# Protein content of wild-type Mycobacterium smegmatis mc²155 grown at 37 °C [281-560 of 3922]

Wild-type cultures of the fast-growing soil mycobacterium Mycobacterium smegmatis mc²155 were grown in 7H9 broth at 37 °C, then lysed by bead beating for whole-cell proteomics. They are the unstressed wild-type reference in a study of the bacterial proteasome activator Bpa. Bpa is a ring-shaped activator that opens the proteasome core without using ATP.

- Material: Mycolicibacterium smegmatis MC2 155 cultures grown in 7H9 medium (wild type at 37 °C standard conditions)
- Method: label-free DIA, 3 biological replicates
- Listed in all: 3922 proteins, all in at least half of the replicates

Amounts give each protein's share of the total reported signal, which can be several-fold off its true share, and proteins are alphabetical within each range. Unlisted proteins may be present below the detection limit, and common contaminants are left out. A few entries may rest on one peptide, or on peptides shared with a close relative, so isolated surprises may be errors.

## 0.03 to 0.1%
- alaS, Alanine--tRNA ligase [A0QWQ4]
- alc, Probable allantoicase [A0R472]
- argG, Argininosuccinate synthase [A0QYS6]
- argJ, Arginine biosynthesis bifunctional protein ArgJ [A0QYT1]
- argS, Arginine--tRNA ligase [Q9X5M0]
- aroA, 3-phosphoshikimate 1-carboxyvinyltransferase [A0QTL8]
- aroC, Chorismate synthase [A0QWQ9]
- aroG, Phospho-2-dehydro-3-deoxyheptonate aldolase AroG [A0R033]
- aspS, Aspartate--tRNA(Asp/Asn) ligase [A0QWN3]
- atpFH, ATP synthase subunit b-delta [A0R203]
- atpG, ATP synthase gamma chain [A0R201]
- bfrB, Ferritin BfrB [A0R647]
- bpa, Bacterial proteasome activator [A0R5Z0]
- bphI-2, 4-hydroxy-2-oxovalerate aldolase 2 [A0R4S6]
- carA, Carbamoyl-phosphate synthase small chain [A0QWS4]
- carB, Carbamoyl-phosphate synthase large chain [A0QWS5]
- chdC, Coproheme decarboxylase [A0QW25]
- clpB, Chaperone protein ClpB [A0QQF0]
- clpX, ATP-dependent Clp protease ATP-binding subunit ClpX [A0R196]
- coaBC, Coenzyme A biosynthesis bifunctional protein CoaBC [A0QWT2]
- cwsA, Cell wall synthesis protein CwsA [A0QNF5]
- cynT, Carbonic anhydrase [A0R566]
- def, Peptide deformylase [A0QQP8]
- dhaK, Dihydroxyacetone kinase, DhaK subunit [A0QU93]
- dnaN, Beta sliding clamp [A0QND6]
- dop, Pup deamidase/depupylase [A0QZ49]
- eccA1, ESX-1 secretion system protein EccA1 [A0QNI9]
- efp, Elongation factor P [A0QWR4]
- esxB, ESAT-6-like protein EsxB [A0QNJ5]
- folD, Bifunctional protein FolD [A0QSY5]
- gatA, Glutamyl-tRNA(Gln) amidotransferase subunit A [A0QUX0]
- gcvP, Glycine dehydrogenase (decarboxylating) [A0QYF7]
- glf, UDP-galactopyranose mutase [A0R629]
- glmM, Phosphoglucosamine mutase [A0QSQ1]
- gltX, Glutamate--tRNA ligase [A0QUY7]
- gnd, 6-phosphogluconate dehydrogenase, decarboxylating [A0QYE7]
- grpE, Protein GrpE [A0QQC9]
- guaB1, GMP reductase [A0QYE8]
- gyrA, DNA gyrase subunit A [P48354]
- hemL, Glutamate-1-semialdehyde 2,1-aminomutase [A0QR33]
- hisC, Histidinol-phosphate aminotransferase [A0QX82]
- hpt, Hypoxanthine phosphoribosyltransferase [A0R593]
- ileS, Isoleucine--tRNA ligase [A0QX46]
- ilvB, Acetolactate synthase [A0QUX6]
- ilvH, Acetolactate synthase small subunit [A0QUX7]
- infC, Translation initiation factor IF-3 [A0QYU8]
- iRT-Kit_WR_fusion
- iscS, Cysteine desulfurase IscS [A0QRU5]
- ispD, 2-C-methyl-D-erythritol 4-phosphate cytidylyltransferase [A0R560]
- ispG, 4-hydroxy-3-methylbut-2-en-1-yl diphosphate synthase (flavodoxin) [A0QVH9]
- katG2, Catalase-peroxidase 2 [A0QXX7]
- khpA, UPF0109 protein MSMEG_2436 [A0QV38]
- leuA, 2-isopropylmalate synthase [A0R5Q2]
- leuB, 3-isopropylmalate dehydrogenase [A0QUY3]
- leuS, Leucine--tRNA ligase [A0R7H5]
- lprG, Lipoarabinomannan carrier protein LprG [A0QWU8]
- lysS, Lysine--tRNA ligase [A0R577]
- mak, Maltokinase [A0R6D9]
- map, Methionine aminopeptidase [A0QVI6]
- mce, Methylmalonyl-CoA epimerase [A0R1Y8]
- metZ, O-succinylhomoserine sulfhydrylase [A0QQI7]
- mftD, Pre-mycofactocin synthase [A0QSB9]
- mqo, Probable malate:quinone oxidoreductase [A0QVL2]
- mshC, L-cysteine:1D-myo-inositol 2-amino-2-deoxy-alpha-D-glucopyranoside ligase [A0QZY0]
- MSMEG_0035, FHA domain protein [A0QNG7]
- MSMEG_0067, CobQ/CobB/MinD/ParA nucleotide binding domain-containing protein [A0QNJ7]
- MSMEG_0076, Antigen MTB48 [A0QNK4]
- MSMEG_0096, Peroxisomal hydratase-dehydrogenase-epimerase [A0QNM4]
- MSMEG_0131, AMP-binding enzyme, putative [A0QNQ9]
- MSMEG_0224, O-methyltransferase MdmC [A0QP01]
- MSMEG_0233, Lipoprotein Lpps [A0QP10]
- MSMEG_0238, O-acetylhomoserine/O-acetylserine sulfhydrylase [A0QP15]
- MSMEG_0239, O-acetylhomoserine/O-acetylserine sulfhydrylase [A0QP16]
- MSMEG_0373, 3-ketoacyl-CoA thiolase [A0QPE8]
- MSMEG_0386, NAD dependent epimerase/dehydratase family protein [A0QPG1]
- MSMEG_0391, Rmt3 protein [A0QPG6]
- MSMEG_0409, Condensation domain protein [A0QPI4]
- MSMEG_0531, Putative acyl-CoA dehydrogenase [A0QPV4]
- MSMEG_0550, Sulfonate binding protein [A0QPX3]
- MSMEG_0609, Helix-turn-helix domain protein [A0QQ32]
- MSMEG_0640, Oligopeptide transport ATP-binding protein OppD [A0QQ62]
- MSMEG_0741, Luciferase-like domain-containing protein [A0QQF9]
- MSMEG_0754, DUF3151 domain-containing protein [A0QQH2]
- MSMEG_0889, Aldehyde dehydrogenase [A0QQV4]
- MSMEG_0948, UPF0336 protein MSMEG_0948 [A0QR13]
- MSMEG_1010, Transcriptional regulator, TetR family protein [A0QR73]
- MSMEG_1030, Monooxygenase [A0QR91]
- MSMEG_1046, ABC-type molybdenum transport system, ATPase component [A0QRA5]
- MSMEG_1047, Nudix hydrolase [A0QRA6]
- MSMEG_1051, Immunogenic protein MPB64/MPT64 [A0QRB0]
- MSMEG_1061, Phosphohydrolase [A0QRB9]
- MSMEG_1334, Metallo-beta-lactamase family protein [A0QS36]
- MSMEG_1340, UPF0336 protein MSMEG_1340 [A0QS40]
- MSMEG_1350, Cyclopropane-fatty-acyl-phospholipid synthase 1 [A0QS49]
- MSMEG_1392, Alcohol dehydrogenase, class IV [A0QS90]
- MSMEG_1528, Cutinase [A0QSM2]
- MSMEG_1574, Glutamate decarboxylase [A0QSR5]
- MSMEG_1603, Uncharacterized oxidoreductase MSMEG_1603/MSMEI_1564 [A0QSU4]
- MSMEG_1634, Probable forkhead-associated protein [A0QSX3]
- MSMEG_1665, Aldehyde dehydrogenase (NAD) family protein [A0QT04]
- MSMEG_1682, Flavin-containing monooxygenase FMO [A0QT20]
- MSMEG_1704, ABC transporter [A0QT42]
- MSMEG_1808, Fe-S metabolism associated SufE [A0QTE2]
- MSMEG_1809, Putative thiosulfate sulfurtransferase [A0QTE3]
- MSMEG_1821, Acyl-CoA dehydrogenase [A0QTF4]
- MSMEG_1834, Phosphomannomutase/phosphoglucomutase [A0QTG6]
- MSMEG_1937, Molybdopterin biosynthesis protein MoeB [A0QTR5]
- MSMEG_1951, Conserved domain protein [A0QTS9]
- MSMEG_2027, Nitroreductase [A0QU01]
- MSMEG_2033, Oxidoreductase, zinc-binding dehydrogenase family protein [A0QU07]
- MSMEG_2045, Monoxygenase [A0QU18]
- MSMEG_2080, Putative acyl-CoA dehydrogenase [A0QU53]
- MSMEG_2081, Putative acyl-CoA dehydrogenase [A0QU54]
- MSMEG_2117, Beta-glucoside-specific EII permease [A0QU87]
- MSMEG_2201, ZbpA protein [A0QUG7]
- MSMEG_2382, 5-carboxymethyl-2-hydroxymuconate delta-isomerase [A0QUY6]
- MSMEG_2407, Aldo-keto reductase MSMEG_2407/MSMEI_2346 [A0QV09]
- MSMEG_2416, Cell division initiation protein [A0QV18]
- MSMEG_2641, Enoyl-CoA hydratase [A0QVP0]
- MSMEG_2658, Beta-lactamase [A0QVQ7]
- MSMEG_2688, Antibiotic biosynthesis monooxygenase domain protein [A0QVT5]
- MSMEG_2695, 35 kDa protein [A0QVU2]
- MSMEG_2731, Uncharacterized protein MSMEG_2731/MSMEI_2664 [A0QVX6]
- MSMEG_2750, Iron-dependent repressor IdeR [A0QVZ3]
- MSMEG_2940, Probable transcriptional regulatory protein MSMEG_2940/MSMEI_2866 [A0QWH1]
- MSMEG_3004, Deazaflavin-dependent nitroreductase family protein [A0QWN4]
- MSMEG_3058, Lipoprotein [A0QWT6]
- MSMEG_3127, Conserved protein, DUF59 [A0QX04]
- MSMEG_3215, ABC-type molybdenum transport system, ATPase component/photorepair protein PhrA [A0QX91]
- MSMEG_3645, BFN domain-containing protein [A0QYG0]
- MSMEG_3733, Glutathione peroxidase [A0QYP5]
- MSMEG_3781, ER-bound oxygenase mpaB/mpaB'/Rubber oxygenase catalytic domain-containing protein [A0QYT6]
- MSMEG_3880, Nitrilase/cyanide hydratase and apolipoprotein N-acyltransferase [A0QZ33]
- MSMEG_3881, Proline dipeptidase [A0QZ34]
- MSMEG_3903, Low molecular weight antigen MTB12 [A0QZ55]
- MSMEG_4188, Short chain dehydrogenase [A0QZX9]
- MSMEG_4192, DUF3090 domain-containing protein [A0QZY3]
- MSMEG_4199, Phospholipid-binding protein, PBP family [A0QZZ0]
- MSMEG_4240, Polyprenyl synthetase [A0R029]
- MSMEG_4254, AMP-binding enzyme [A0R042]
- MSMEG_4260, Cytochrome c oxidase subunit 3 [A0R049]
- MSMEG_4262, Ubiquinol-cytochrome c reductase iron-sulfur subunit [A0R051]
- MSMEG_4263, Ubiquinol-cytochrome c reductase cytochrome b subunit [A0R052]
- MSMEG_4268, Cytochrome c oxidase subunit 2 [A0R057]
- MSMEG_4299, Enoyl-CoA hydratase/isomerase [A0R088]
- MSMEG_4301, Acyl-CoA synthase [A0R090]
- MSMEG_4306, Uncharacterized protein [A0R095]
- MSMEG_4321, DUF3052 domain-containing protein [A0R0A8]
- MSMEG_4340, NAD/mycothiol-dependent formaldehyde dehydrogenase [A0R0C7]
- MSMEG_4342, Metallo-beta-lactamase family protein [A0R0C8]
- MSMEG_4367, Formamidase [A0R0F4]
- MSMEG_4401, Phosphonoacetaldehyde hydrolase [A0R0I8]
- MSMEG_4474, Acyl-CoA oxidase [A0R0Q9]
- MSMEG_4476, Uncharacterized protein [A0R0R1]
- MSMEG_4497, PhoH family protein [A0R0T1]
- MSMEG_4535, Trehalase [A0R0W9]
- MSMEG_4553, GAF domain, putative [A0R0Y6]
- MSMEG_4631, DUF937 domain-containing protein [A0R156]
- MSMEG_4646, Pyruvate synthase [A0R171]
- MSMEG_4668, Oxidoreductase alpha (Molybdopterin) subunit [A0R193]
- MSMEG_4684, Ribose 5-phosphate isomerase [A0R1A7]
- MSMEG_4692, Uncharacterized protein MSMEG_4692/MSMEI_4575 [A0R1B5]
- MSMEG_4722, Short-chain dehydrogenase [A0R1E4]
- MSMEG_4723, Helicase HerA-like C-terminal domain-containing protein [A0R1E5]
- MSMEG_4742, Clavaldehyde dehydrogenase [A0R1G3]
- MSMEG_4752, DUF3618 domain-containing protein [A0R1H2]
- MSMEG_4915, Alpha-glucan phosphorylase family protein [A0R1Y2]
- MSMEG_4917, Tetratricopeptide repeat domain protein [A0R1Y5]
- MSMEG_4934, ATP:cob(I)alamin adenosyltransferase [A0R1Z7]
- MSMEG_5058, ABC transporter, ATP-binding protein SugC [A0R2C0]
- MSMEG_5183, 3-Hydroxyacyl-CoA dehydrogenase [A0R2P1]
- MSMEG_5191, Siderophore binding protein [A0R2Q0]
- MSMEG_5199, Putative acyl-CoA dehydrogenase [A0R2Q7]
- MSMEG_5248, Acyl-[ACP] desaturase [A0R2V6]
- MSMEG_5250, CalR9 protein [A0R2V8]
- MSMEG_5265, Putative cystathionine gamma-synthase [A0R2X3]
- MSMEG_5270, Cystathionine beta-synthase [A0R2X8]
- MSMEG_5328, dUTPase [A0R336]
- MSMEG_5404, Propionate--CoA ligase [A0R3A6]
- MSMEG_5412, Immunogenic protein MPT63 [A0R3B5]
- MSMEG_5485, Molybdopterin biosynthesis protein [A0R3I5]
- MSMEG_5512, Magnesium chelatase [A0R3L1]
- MSMEG_5676, Citrate synthase [A0R421]
- MSMEG_5680, Glyoxalase family protein [A0R425]
- MSMEG_5706, DNA or RNA helicase of superfamily protein II [A0R451]
- MSMEG_5712, LysR-family protein transcriptional regulator [A0R458]
- MSMEG_5734, Alpha-methylacyl-CoA racemase [A0R479]
- MSMEG_5773, Fatty acid desaturase [A0R4B3]
- MSMEG_5797, DUF3073 domain-containing protein [A0R4D7]
- MSMEG_5839, Protease 2 [A0R4H9]
- MSMEG_5871, HIT family protein [A0R4K9]
- MSMEG_5890, Uncharacterized protein [A0R4M8]
- MSMEG_5907, Acyl-CoA dehydrogenase [A0R4P5]
- MSMEG_5940, 2-keto-4-pentenoate hydratase [A0R4S8]
- MSMEG_5943, Putative peroxisomal multifunctional enzyme type 2 [A0R4T0]
- MSMEG_6086, Antibiotic biosynthesis monooxygenase domain protein [A0R569]
- MSMEG_6092, Lsr2 protein [A0R576]
- MSMEG_6142, UDP-glucose 4-epimerase [A0R5C5]
- MSMEG_6193, Anion-transporting ATPase [A0R5H5]
- MSMEG_6235, Thiopurine S-methyltransferase (Tpmt) superfamily protein [A0R5L6]
- MSMEG_6241, ATPase associated with various cellular activities, AAA-5 [A0R5M2]
- MSMEG_6282, KanY protein [A0R5R3]
- MSMEG_6284, Cyclopropane-fatty-acyl-phospholipid synthase [A0R5R5]
- MSMEG_6286, Putative aminotransferase MSMEG_6286/MSMEI_6121 [A0R5R7]
- MSMEG_6329, Glycolipid-binding family protein [A0R5V9]
- MSMEG_6337, Phosphotransferase enzyme family protein [A0R5W6]
- MSMEG_6352, DUF4334 domain-containing protein [A0R5X9]
- MSMEG_6353, Delta3,5-delta2,4-dienoyl-CoA isomerase [A0R5Y0]
- MSMEG_6412, Uncharacterized protein [A0R637]
- MSMEG_6431, Nucleoid-associated protein EspR [A0R656]
- MSMEG_6458, Glutamate synthase, small subunit [A0R683]
- MSMEG_6502, EfeO-type cupredoxin-like domain-containing protein [A0R6C7]
- MSMEG_6511, Acyl-CoA dehydrogenase domain protein [A0R6D6]
- MSMEG_6512, Acyl-CoA dehydrogenase domain protein [A0R6D7]
- MSMEG_6596, 5,10-methylenetetrahydrofolate reductase [A0R6M0]
- MSMEG_6740, 1-aminocyclopropane-1-carboxylate deaminase [A0R710]
- MSMEG_6754, MaoC like domain protein [A0R724]
- MSMEG_6783, Integral membrane protein [A0R753]
- MSMEG_6907, MmcI protein [A0R7G8]
- MSMEG_6938, ParB-like partition proteins [A0R7J3]
- msrB, Peptide-methionine (R)-S-oxide reductase [A0QW27]
- mtrA, DNA-binding response regulator MtrA [A0QTK2]
- murA, UDP-N-acetylglucosamine 1-carboxyvinyltransferase [A0R1Z6]
- mutA, Methylmalonyl-CoA mutase, small subunit [A0QX35]
- nusA, Transcription termination/antitermination protein NusA [A0QVM4]
- orB, Alpha oxoglutarate ferredoxin oxidoreductase, beta subunit [A0R170]
- pat, Aromatic amino acid aminotransferase [A0R5X8]
- pdxH, Pyridoxine/pyridoxamine 5'-phosphate oxidase [A0R420]
- pgl, 6-phosphogluconolactonase [A0QWX6]
- pheS, Phenylalanine--tRNA ligase alpha subunit [A0QYT4]
- pheT, Phenylalanine--tRNA ligase beta subunit [A0QYT3]
- phoP, DNA-binding response regulator PhoP [A0R4L1]
- pks, Polyketide synthase [Q3L885]
- priA, Phosphoribosyl isomerase A [A0QX85]
- proA, Gamma-glutamyl phosphate reductase [A0R115]
- proC, Pyrroline-5-carboxylate reductase [A0QR08]
- proS, Proline--tRNA ligase [A0QVM0]
- prrA, DNA-binding response regulator PrrA [A0R407]
- pup, Prokaryotic ubiquitin-like protein Pup [A0QZ48]
- purC, Phosphoribosylaminoimidazole-succinocarboxamide synthase [A0R4I0]
- purE, N5-carboxyaminoimidazole ribonucleotide mutase [A0QTF3]
- purH, Bifunctional purine biosynthesis protein PurH [A0R3L4]
- purK, N5-carboxyaminoimidazole ribonucleotide synthase [A0QTF2]
- purL, Phosphoribosylformylglycinamidine synthase subunit PurL [A0R4G4]
- purQ, Phosphoribosylformylglycinamidine synthase subunit PurQ [A0R4H1]
- purT, Formate-dependent phosphoribosylglycinamide formyltransferase [A0R2Y2]
- pyc, Pyruvate carboxylase [A0QV14]
- pyrE, Orotate phosphoribosyltransferase [A0R6E5]
- pyrH, Uridylate kinase [A0QVD9]
- rbpA, RNA polymerase-binding protein RbpA [A0QZ11]
- recA, Protein RecA [Q59560]
- ribE, 6,7-dimethyl-8-ribityllumazine synthase [A0QWV1]
- rne, Ribonuclease E [A0R152]
- rpmH, Large ribosomal subunit protein bL34 [A0R7K0]
- rpmJ, Large ribosomal subunit protein bL36 [A0QSL4]
- rpoZ, DNA-directed RNA polymerase subunit omega [A0QWT1]
- rv1174c, Rv1174c [Q2YHI6]
- sdhA, Succinate dehydrogenase flavoprotein subunit [A0QT08]
- serS, Serine--tRNA ligase [A0R638]
- sigH, ECF RNA polymerase sigma factor SigH [A0QTP2]
- sodC, Superoxide dismutase [A0QQQ1]
- sufC, FeS assembly ATPase SufC [A0QX01]
- sufD, FeS assembly protein SufD [A0QX00]
- thiC, Phosphomethylpyrimidine synthase [A0QQP2]
- thiE, Thiamine-phosphate synthase [A0QQK7]
- thrC, Threonine synthase [A0R220]
- thrS, Threonine--tRNA ligase [A0QWG2]
- trpB, Tryptophan synthase beta chain [A0QX96]
- trpS, Tryptophan--tRNA ligase [A0QSZ6]
- trxB, Thioredoxin reductase [A0R7I9]
- tylF, Macrocin-O-methyltransferase [A0QPG3]
- upp, Uracil phosphoribosyltransferase [A0QT32]
- ureA, Urease subunit gamma [A0QYE2]
- ureB, Urease subunit beta [A0QYE1]
- ureC, Urease subunit alpha [A0QYE0]
- valS, Valine--tRNA ligase [A0R155]
- whiA, Probable cell division protein WhiA [A0QWV9]
- xylB, Xylulose kinase [A0QXD0]
- ychF, Ribosome-binding ATPase YchF [A0R2T0]
- zwf, Glucose-6-phosphate 1-dehydrogenase [A0QWX8]